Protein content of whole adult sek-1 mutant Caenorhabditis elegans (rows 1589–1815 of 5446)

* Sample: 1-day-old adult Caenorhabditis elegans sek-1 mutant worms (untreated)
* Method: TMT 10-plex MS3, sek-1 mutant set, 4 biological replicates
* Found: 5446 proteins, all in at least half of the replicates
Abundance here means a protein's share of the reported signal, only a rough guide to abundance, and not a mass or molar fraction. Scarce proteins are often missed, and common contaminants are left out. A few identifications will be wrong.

symbol,name,share (%)
ncl-1,Uncharacterized protein,0.017
wdr-4,tRNA (guanine-N(7)-)-methyltransferase non-catalytic subunit,0.017
hcf-1,Host cell factor homolog hcf-1,0.017
dhs-12,"DeHydrogenases, Short chain",0.017
prp-4,Yeast PRP (Splicing factor) related,0.017
C15H9.9,Protein sleepless,0.017
snrp-3,U1 small nuclear ribonucleoprotein C,0.017
ifd-2,Intermediate filament protein ifd-2,0.017
CELE_F08F8.7,Ribulose-phosphate 3-epimerase,0.017
C18B2.3,Uncharacterized protein,0.017
gst-5,Probable glutathione S-transferase 5,0.017
smg-2,Regulator of nonsense transcripts 1,0.017
CELE_Y92H12BR.2,Chromatin target of PRMT1 protein C-terminal domain-containing protein,0.017
CELE_Y63D3A.7,NADH dehydrogenase [ubiquinone] 1 alpha subcomplex subunit 2,0.017
F54D1.6,Uncharacterized protein F54D1.6,0.017
ppgn-1,ParaPleGiN AAA protease family,0.017
cec-5,C.Elegans Chromodomain protein,0.017
let-60,Ras protein let-60,0.017
agef-1,Arf-1 Guanine nucleotide Exchange Factor homolog,0.017
ugt-62,UDP-glucuronosyltransferase,0.017
snx-6,Sorting NeXin,0.017
itr-1,"Inositol 1,4,5-trisphosphate receptor itr-1",0.017
iff-2,Eukaryotic translation initiation factor 5A-2,0.017
uba-5,Ubiquitin-like modifier-activating enzyme 5,0.017
sec-16A.1,Protein transport protein sec-16A.1,0.017
pgp-1,Multidrug resistance protein pgp-1,0.017
obr-1,Oxysterol-binding protein,0.017
snr-3,Probable small nuclear ribonucleoprotein Sm D1,0.017
CELE_Y47G6A.22,"DeHydrogenases, Short chain",0.017
ykt-6,YKT6 (Yeast v-SNARE) homolog,0.017
CELE_F56D3.1,Apple domain-containing protein,0.017
CELE_ZK484.3,Histone H1,0.017
T20B12.3,Uncharacterized protein T20B12.3,0.017
srp-2,Serpin domain-containing protein,0.017
rab-10,Ras-related protein Rab-10,0.017
ctr-9,RNA polymerase-associated protein CTR9,0.017
CELE_F54E2.1,CUB_2 domain-containing protein,0.017
eif-3.I,Eukaryotic translation initiation factor 3 subunit I,0.017
pfd-2,Prefoldin subunit 2,0.017
cdk-1,Cyclin-dependent kinase 1,0.017
alh-10,ALdehyde deHydrogenase,0.017
F44E2.8,Uncharacterized protein F44E2.8,0.017
acs-7,Acyl-CoA synthetase 7,0.017
CELE_Y7A5A.1,Delta(24)-sterol reductase,0.017
adr-2,Double-stranded RNA-specific adenosine deaminase adr-2,0.017
lin-41,Protein lin-41,0.017
Y92H12BR.3,Uncharacterized protein Y92H12BR.3,0.016
cytb-5.1,YTochrome B,0.016
brp-1,Bypass of Response to Pheromone in yeast,0.016
CELE_Y95B8A.8,DZF domain-containing protein,0.016
rae-1,mRNA export factor rae-1,0.016
mrpl-9,"Mitochondrial Ribosomal Protein, Large",0.016
CELE_F08F3.4,"L-threonine 3-dehydrogenase, mitochondrial",0.016
CELE_Y38E10A.22,Armadillo-type protein,0.016
rnp-5,RNP (RRM RNA binding domain) containing,0.016
ufl-1,E3 UFM1-protein ligase 1 homolog,0.016
mogs-1,Mannosyl-oligosaccharide glucosidase,0.016
CELE_T21H3.1,Fungal lipase-type domain-containing protein,0.016
C53D5.5,Gamma-glutamyltranspeptidase 1,0.016
F44G4.1,Brix domain-containing protein F44G4.1,0.016
ced-7,Uncharacterized protein,0.016
mrpl-37,"Mitochondrial Ribosomal Protein, Large",0.016
CELE_F20G2.2,"DeHydrogenases, Short chain",0.016
lig-1,DNA ligase 1,0.016
F27D4.4,Zinc finger CCCH domain-containing protein 15 homolog,0.016
lea-1,Plant Late Embryo Abundant (LEA) related,0.016
djr-1.1,Glutathione-independent glyoxalase DJR-1.1,0.016
gst-42,Probable maleylacetoacetate isomerase,0.016
daf-41,Co-chaperone protein daf-41,0.016
alh-5,Aldehyde dehydrogenase,0.016
CELE_ZK546.2,Uncharacterized protein,0.016
ret-1,Reticulon-like protein,0.016
twk-18,TWiK family of potassium channels protein 18,0.016
CELE_D1054.10,DUF1525 domain-containing protein,0.016
acox-3,Acyl-coenzyme A oxidase acox-3,0.016
CELE_T10E9.3,DOMON domain-containing protein,0.016
CELE_F53H1.1,RNA helicase,0.016
pcp-5,Prolyl carboxy peptidase like protein 5,0.016
drr-2,Dietary Restriction Response (WT but not eat-2 lifespan increased),0.016
CELE_F07C3.2,UPF0506 domain-containing protein,0.016
CELE_T22H9.1,rRNA biogenesis protein RRP36,0.016
C01B10.8,Methyltransferase domain-containing protein,0.016
thn-2,THaumatiN family,0.016
Y54E10A.11,E3 ubiquitin-protein ligase listerin,0.016
hmt-1,Heavy metal tolerance factor 1,0.016
mep-1,MOG interacting and ectopic P-granules protein 1,0.016
trr-1,Transcription-associated protein 1,0.016
sac-1,SAC1 PIP phosphatase (Yeast Suppressor of ACtin) homolog,0.016
K05C4.2,Protein jagunal homolog,0.016
aman-2,Alpha-mannosidase,0.016
let-2,Collagen alpha-2(IV) chain,0.016
CELE_F39H2.3,Aminomethyltransferase folate-binding domain-containing protein,0.016
rsp-2,"Probable splicing factor, arginine/serine-rich 2",0.016
CELE_F01G4.4,CNH domain-containing protein,0.016
wrk-1,Wrapper/Rega-1/Klingon homolog,0.016
pbs-3,Proteasome subunit beta type-3,0.016
tofu-6,Embryonic developmental protein tofu-6,0.016
C44B7.11,Putative endoplasmic reticulum metallopeptidase 1-B,0.016
trpp-8,Trafficking protein particle complex subunit 8,0.016
ckb-2,Choline kinase B2,0.016
F45G2.8,Mitochondrial import inner membrane translocase subunit tim-16,0.016
CELE_F39B2.3,15-oxoprostaglandin 13-reductase,0.016
ugt-16,UDP-glucuronosyltransferase,0.016
fkb-3,Peptidylprolyl isomerase,0.016
C23G10.8,NADAR domain-containing protein,0.016
W09H1.5,"Enoyl-[acyl-carrier-protein] reductase, mitochondrial",0.016
kin-1,cAMP-dependent protein kinase catalytic subunit,0.016
CELE_M106.3,Prostaglandin reductase 2,0.016
lpin-1,LiPIN (Mammalian lipodystrophy associated) homolog,0.016
ZK1127.4,Protein BCCIP homolog,0.016
crn-3,Exosome complex component 10 homolog,0.016
let-268,Multifunctional procollagen lysine hydroxylase and glycosyltransferase,0.016
CELE_Y119D3B.12,LUC7 related splicing factor homolog,0.016
emb-5,Suppressor of Ty 6 homolog,0.016
mac-1,Protein mac-1,0.016
CELE_ZK858.7,tRNA (adenine(58)-N(1))-methyltransferase non-catalytic subunit TRM6,0.016
CELE_Y71H2AM.15,Actin interacting protein 3-like C-terminal domain-containing protein,0.016
rab-8,RAB family,0.016
tomm-22,Mitochondrial import receptor subunit TOM22 homolog,0.016
coq-1,COenzyme Q (Ubiquinone) biosynthesis,0.016
npp-15,Nuclear pore complex protein 15,0.016
otub-1,Ubiquitin thioesterase otubain-like,0.016
acbp-5,Acyl-Coenzyme A Binding Protein,0.016
mrpl-46,"Mitochondrial Ribosomal Protein, Large",0.016
nrd-1,NRD (Yeast Nuclear pre-mRNA Down-regulation) homolog,0.016
CELE_Y57A10A.23,Thioredoxin domain-containing protein,0.016
CELE_F59A2.2,Uncharacterized protein,0.016
cid-1,Caffeine Induced Death (S. pombe Cid) homolog,0.016
gln-1,GLutamiNe synthetase (Glutamate-ammonia ligase),0.016
arx-4,Probable actin-related protein 2/3 complex subunit 2,0.016
cdk-11.1,Cyclin-dependent kinase 11.1,0.016
csn-2,COP9 signalosome complex subunit 2,0.016
ndg-4,Transmembrane protein NDG-4,0.016
natc-2,N-alpha-AcetylTransferase C complex subunit,0.016
ego-2,Enhancer of Glp-One (Glp-1),0.016
gst-24,Glutathione S-Transferase,0.016
CELE_Y48G10A.3,Protein NDRG3,0.016
mrps-9,Small ribosomal subunit protein uS9m,0.016
CELE_F13H8.2,Small-subunit processome Utp12 domain-containing protein,0.016
golg-2,GOLGi associated coiled-coil protein homolog,0.015
mrps-23,Small ribosomal subunit protein mS23,0.015
kin-19,Casein kinase I isoform alpha,0.015
Y18D10A.9,Probable cytosolic iron-sulfur protein assembly protein CIAO1 homolog,0.015
C18B2.4,GRAM domain-containing protein,0.015
CELE_T24C12.3,Carbohydrate kinase PfkB domain-containing protein,0.015
set-27,SET (Trithorax/polycomb) domain containing,0.015
CELE_Y105C5A.8,DUF19 domain-containing protein,0.015
C01A2.4,Charged multivesicular body protein 2b,0.015
C02D5.4,Glutathione S-transferase omega,0.015
egal-1,Egalitarian protein homolog,0.015
cah-3,Putative carbonic anhydrase 3,0.015
csn-1,COP9 signalosome complex subunit 1,0.015
CELE_F21C10.9,N-acetyltransferase domain-containing protein,0.015
mrps-33,"Mitochondrial Ribosomal Protein, Small",0.015
tre-3,Trehalase,0.015
CELE_ZK1010.2,DUF155 domain-containing protein,0.015
ver-3,Tyrosine-protein kinase receptor ver-3,0.015
nhx-2,Na(+)/H(+) exchanger protein 2,0.015
noah-1,NOmpA Homolog (Drosophila nompA: no mechanoreceptor potential A),0.015
mca-1,Plasma membrane calcium-transporting ATPase mca-1,0.015
E02H1.1,Probable dimethyladenosine transferase,0.015
CELE_T24H7.3,GSKIP domain-containing protein,0.015
CELE_F58F9.3,Restriction endonuclease,0.015
CELE_Y17G9B.5,"Evolutionarily conserved signaling intermediate in Toll pathway, mitochondrial",0.015
cope-1,Coatomer subunit epsilon,0.015
gly-7,Probable N-acetylgalactosaminyltransferase 7,0.015
tni-3,Troponin I 3,0.015
T19H12.2,Acidic leucine-rich nuclear phosphoprotein 32-related protein 2,0.015
famh-136,FAM161 homolog famh-136,0.015
hint-1,Histidine triad nucleotide-binding protein 1,0.015
gfat-2,Glutamine-Fructose 6-phosphate AminoTransferase homolog,0.015
CELE_R53.5,Peroxiredoxin-like 2A,0.015
rfc-3,RFC (DNA replication factor) family,0.015
dcap-1,mRNA-decapping enzyme 1,0.015
ebp-1,Microtubule End Binding Protein,0.015
pde-4,"Probable 3',5'-cyclic-AMP phosphodiesterase pde-4",0.015
pqn-52,Prion-like-(Q/N-rich)-domain-bearing protein,0.015
CELE_R11G1.6,C2 domain-containing protein,0.015
mtx-2,Metaxin-2 homolog,0.015
rnp-6,Poly(U)-binding-splicing factor rnp-6,0.015
CELE_Y105E8A.21,C2H2-type domain-containing protein,0.015
C26B9.5,Serine protease K12H4.7,0.015
CELE_ZK792.5,Nucleolar protein 9,0.015
CELE_W04B5.3,Galectin,0.015
CELE_F01F1.15,DUF3456 domain-containing protein,0.015
CELE_Y37H2A.14,Transmembrane protein,0.015
lpd-8,LiPid Depleted,0.015
gpd-3,Glyceraldehyde-3-phosphate dehydrogenase 3,0.015
C56A3.5,Leucine-rich repeat-containing protein,0.015
ncx-1,Na/Ca eXchangers,0.015
cogc-4,Conserved oligomeric Golgi complex subunit 4,0.015
moc-1,MOlybdenum Cofactor biosynthesis,0.015
stl-1,Stomatin-like protein stl-1,0.015
plk-1,Serine/threonine-protein kinase plk-1,0.015
hsp-17,Heat Shock Protein,0.015
CELE_H24K24.4,tRNA (uracil(54)-C(5))-methyltransferase,0.015
adbp-1,Adr-2-binding protein 1,0.015
CELE_Y82E9BR.14,Uncharacterized protein,0.015
clpf-1,Protein clpf-1,0.015
nkat-3,Nematode Kynurenine AminoTransferase,0.015
CELE_T13F3.6,T20D4.11-like domain-containing protein,0.015
F54C8.7,Uncharacterized protein F54C8.7,0.015
nsy-1,Mitogen-activated protein kinase kinase kinase nsy-1,0.015
CELE_ZC477.3,Coiled-coil domain-containing protein 51,0.015
dnj-19,DNaJ domain (Prokaryotic heat shock protein),0.015
C48E7.1,Uncharacterized protein,0.015
maph-1.2,Microtubule-Associated Protein Homolog,0.015
npp-5,Nuclear pore complex protein 5,0.015
mrpl-50,"Mitochondrial Ribosomal Protein, Large",0.015
tag-123,Transmembrane 9 superfamily member,0.015
CELE_F35E12.10,CUB-like domain-containing protein,0.015
CELE_R13H4.2,Uncharacterized protein,0.015
nath-10,RNA cytidine acetyltransferase,0.015
sna-2,Small Nuclear RNA (snRNA) Associated protein,0.015
sap-49,Splicing factor 3B subunit 4,0.015
ttr-6,TransThyretin-Related family domain,0.015
dhod-1,"Dihydroorotate dehydrogenase (quinone), mitochondrial",0.015
dnj-14,DNaJ domain (Prokaryotic heat shock protein),0.015
odr-8,Ufm1-specific protease,0.015
CELE_F19C7.1,Secreted protein,0.015
suf-1,SUppressor-of-Forked (Drosophila) homolog,0.015
dhrs-4,Dehydrogenase/reductase SDR family member 4,0.015
gcp-2.1,Glutamate carboxypeptidase 2 homolog,0.015
F36G3.2,Uncharacterized protein F36G3.2,0.015
CELE_Y71H2AM.13,Carboxylesterase type B domain-containing protein,0.015
sec-24.2,Yeast SEC homolog,0.015
faah-1,Fatty acid amide hydrolase 1,0.015